Protein SRN2 (SRN2), Saccharomyces cerevisiae

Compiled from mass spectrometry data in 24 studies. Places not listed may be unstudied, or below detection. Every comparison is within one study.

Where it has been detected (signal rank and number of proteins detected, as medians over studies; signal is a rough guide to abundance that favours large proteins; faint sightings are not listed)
  cultured cells: #2100 of 3700 (23 studies, middle half 1500 to 2600)

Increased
  Saccharomyces cerevisiae P1 strain colonies grown 4 days on GMA medium | whi2 deletion vs wild type | 1.5-fold (n=3)
  Saccharomyces cerevisiae P1 strain colonies grown 4 days on GMA medium | psr1 psr2 double deletion vs wild type | 1.6-fold (n=3)
  Saccharomyces cerevisiae chemostat cultures at dilution rate 0.2 per hour | nitrogen limitation (C/N 30) vs carbon limitation | 1.3-fold (n=2)
  Saccharomyces cerevisiae chemostat cultures at dilution rate 0.2 per hour | nitrogen limitation (C/N 50) vs carbon limitation | 1.5-fold (n=2)